Title: RPS16 Small ribosomal subunit protein uS9 in Sus scrofa

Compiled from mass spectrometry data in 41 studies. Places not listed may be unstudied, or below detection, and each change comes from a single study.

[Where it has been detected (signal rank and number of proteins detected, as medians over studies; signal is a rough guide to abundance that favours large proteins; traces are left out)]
• pancreatic ductal organoids  rank 140 of 8300 (1 study)
• pancreas  rank 140 of 6500 (2 studies, 58 to 220)
• muscle satellite cells  rank 160 of 2700 (1 study)
• stomach fundus  rank 170 of 2400 (1 study)
• cecum  rank 210 of 3500 (1 study)
• bladder urothelium  rank 90 of 490 (1 study)
• IPEC-J2 cells (Sus scrofa with Salmonella enterica)  rank 200 of 2100 (1 study)
• distal colon  rank 250 of 3200 (1 study)
• small intestine submucosa  rank 190 of 1300 (1 study)
• duodenum  rank 340 of 3500 (1 study)
• liver  rank 360 of 3700 (2 studies, 200 to 530)
• left atrium  rank 450 of 5200 (1 study)
• ileum  rank 360 of 3300 (1 study)
• right atrium  rank 470 of 5200 (1 study)
• proximal colon  rank 380 of 3500 (1 study)
• mandibular alveolar bone  rank 130 of 400 (1 study)
• breast  rank 320 of 2200 (1 study)
• lung  rank 450 of 4200 (2 studies, 110 to 790)
• lung  rank 370 of 2800 (2 studies, 120 to 620)
• peripheral blood mononuclear cells  rank 380 of 2800 (1 study)
• kidney  rank 410 of 3300 (1 study)
• maxillary alveolar bone  rank 150 of 430 (1 study)
• right ventricle  rank 510 of 5000 (1 study)
• airway leukocytes  rank 360 of 2400 (1 study)
• left ventricle  rank 520 of 5000 (1 study)
• articular cartilage  rank 170 of 520 (1 study)
• IPEC-J2 cells  rank 350 of 2000 (1 study)
• stomach pylorus  rank 470 of 3000 (1 study)
• jejunum (Sus scrofa domesticus with Porcine epidemic diarrhea virus)  rank 330 of 1300 (1 study)
• artery  rank 450 of 2100 (1 study)
• skeletal muscle (thigh)  rank 420 of 1700 (1 study)
• vocal fold  rank 410 of 1600 (1 study)
• skeletal muscle (upper arm)  rank 420 of 1600 (1 study)
• jejunum  rank 630 of 3500 (1 study)
• jejunum  rank 420 of 1300 (1 study)
• heart left ventricle  rank 720 of 3500 (1 study)
• lung upper lobe  rank 660 of 2900 (1 study)
• liver  rank 480 of 1500 (1 study)
• heart  rank 580 of 2000 (2 studies, 410 to 760)
• lung lower lobe  rank 740 of 3200 (1 study)
• skeletal muscle  rank 600 of 2100 (3 studies, 430 to 720)
• triceps brachii muscle  rank 450 of 950 (1 study)
• caudate nucleus  rank 1100 of 5100 (1 study)
• biceps femoris muscle  rank 490 of 910 (1 study)
• heart  rank 670 of 1400 (1 study)
• anterior pituitary cells  rank 1500 of 6400 (1 study)
• cerebral cortex  rank 1400 of 4600 (1 study)
• granulosa cells  rank 1300 of 3700 (2 studies, 870 to 1700)
• adenohypophysis  rank 1100 of 2600 (1 study)
• endometrium  rank 1800 of 5100 (1 study)
• glomerulus  rank 950 of 1400 (1 study)
• longissimus dorsi muscle  rank 2000 of 5100 (1 study)

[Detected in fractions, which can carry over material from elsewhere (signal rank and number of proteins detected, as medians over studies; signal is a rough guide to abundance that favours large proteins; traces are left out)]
• gastric parietal cells, tubulovesicles  rank 140 of 2400 (1 study)
• liver, microsomes  rank 120 of 1800 (1 study)
• liver, microsomes  rank 200 of 1600 (1 study)
• small intestine, extracellular matrix  rank 140 of 700 (1 study)
• stomach, extracellular matrix  rank 140 of 560 (1 study)
• small intestine, decellularized extracellular matrix  rank 180 of 730 (1 study)
• gastric parietal cells, stimulation-associated vesicles  rank 360 of 2400 (1 study)
• breast, decellularized extracellular matrix  rank 350 of 1300 (1 study)
• artery, decellularized extracellular matrix  rank 600 of 2400 (1 study)

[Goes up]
• postnatal day 3 vs adult [liver microsomes of Göttingen minipigs]: 1.9-fold (n=4)
• postnatal day 1 vs adult [liver microsomes of Göttingen minipigs]: 1.7-fold (n=4)
• gestational day 108 vs adult [liver microsomes of Göttingen minipigs]: 2.1-fold (n=4)
• 6 months vs 0 months old, small-body Lijiang pigs [longissimus dorsi muscle of small-body Lijiang pigs]: 2.6-fold (n=3)